## Caenorhabditis elegans rpn-9, 26S proteasome non-ATPase regulatory subunit 13 [Q22253]

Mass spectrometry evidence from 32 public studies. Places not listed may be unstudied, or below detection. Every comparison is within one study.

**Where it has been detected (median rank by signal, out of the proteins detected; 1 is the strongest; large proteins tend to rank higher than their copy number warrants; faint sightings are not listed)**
  embryo; no. 140 of 1900 (1 study)
  gonad; no. 290 of 2500 (1 study)
  whole animal; no. 430 of 4300 (5 studies, 350 to 560)
  young adult; no. 460 of 4900 (3 studies, 460 to 500)
  larva; no. 440 of 3300 (1 study)
  dauer larva; no. 460 of 3100 (1 study)
  whole body; no. 620 of 3300 (8 studies, middle half 460 to 710)
  whole organism; no. 700 of 3800 (7 studies, 440 to 870)
  whole worm; no. 440 of 1400 (1 study)
  germline; no. 320 of 720 (1 study)
  intestine; no. 620 of 2100 (1 study)
  adult worm; no. 620 of 2100 (1 study)
  L4 larva; no. 760 of 1700 (1 study)

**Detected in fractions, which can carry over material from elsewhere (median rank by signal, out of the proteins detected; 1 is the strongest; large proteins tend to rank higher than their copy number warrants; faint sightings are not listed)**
  whole-animal lysate, insoluble fraction; no. 250 of 2700 (1 study)
  whole animal, insoluble fraction; no. 460 of 3900 (1 study)
  whole-animal lysate, soluble fraction; no. 670 of 4000 (1 study)

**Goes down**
  added Sip1 vs no added chaperone [insoluble fraction of lysate from non-synchronized hsp-17 deletion Caenorhabditis elegans heated at 37 °C]: 1.5× (n=4)
  daf-2(e1370) vs wild type, both at day 15 of adulthood [whole adult C. elegans worms]: 1.8× (n=4)
  rpn-6 RNAi vs empty vector RNAi [whole day 5 adult Caenorhabditis elegans worms]: 2× (n=3)

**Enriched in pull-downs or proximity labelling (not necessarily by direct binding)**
  anti-Lys48-linked polyubiquitin IP vs anti-FLAG control IP [immunoprecipitates from wild-type Caenorhabditis elegans at day 5 of adulthood]: 21× (n=3)
  Sip1 pull-down vs pre-immune serum control, at 20 °C [antiserum co-immunoprecipitations from lysate of mixed-stage Caenorhabditis elegans worms]: 2.9× (n=3)
  Hsp16.2 pull-down vs pre-immune serum control, at 20 °C [antiserum co-immunoprecipitations from lysate of mixed-stage Caenorhabditis elegans worms]: 3× (n=3)
  TurboID::NPP-14 pull-down vs TurboID::PIE-1 3'UTR control [TurboID proximity-labelling pull-downs from adult Caenorhabditis elegans]: 2.4× (n=3)

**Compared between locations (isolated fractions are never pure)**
  gonad vs intestine, single-worm tissue [Caenorhabditis elegans]: 2.1× higher (n=6)
  gonad vs intestine [Caenorhabditis elegans]: 1.9× higher (n=3)